**Hex1Cer 18:1;O2/22:0**

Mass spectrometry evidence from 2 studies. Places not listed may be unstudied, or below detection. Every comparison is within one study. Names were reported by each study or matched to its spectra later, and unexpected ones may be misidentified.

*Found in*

subcutaneous adipose tissue (Homo sapiens) | 1 study
visceral adipose tissue (Homo sapiens) | 1 study
aortic valve (Homo sapiens) | 1 study

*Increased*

fibrotic vs mildly diseased section — tricuspid aortic valve tissue from female patients with fibro-calcific aortic valve disease — 4.2x (n=6)
calcific vs mildly diseased section — tricuspid aortic valve tissue from female patients with fibro-calcific aortic valve disease — 5x (n=6)
calcific vs mildly diseased section — tricuspid aortic valve tissue from male patients with fibro-calcific aortic valve disease — 1.9x (n=8)
calcific vs mildly diseased section — bicuspid aortic valve tissue from male patients with fibro-calcific aortic valve disease — 2x (n=4)